== XPD (General transcription and DNA repair factor IIH helicase subunit XPD), Arabidopsis thaliana ==

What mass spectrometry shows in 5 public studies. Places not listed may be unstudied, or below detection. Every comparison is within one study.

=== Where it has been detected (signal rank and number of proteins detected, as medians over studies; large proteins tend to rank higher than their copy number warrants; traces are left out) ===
- seed	rank 4600 of 7800 (1 study)
- root	rank 4600 of 7100 (2 studies, 4300 to 4800)

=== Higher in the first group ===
- imbibed (48 h) vs after-ripened seeds, monosomal fraction, in seeds of Arabidopsis thaliana accession Cvi-0: 4.9× (n=3)

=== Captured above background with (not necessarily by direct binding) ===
- AtGRP7 RNA-bait pull-down vs empty beads, in pull-downs with beads from nucleoplasmic protein extract of Arabidopsis thaliana: 2.2× (n=4)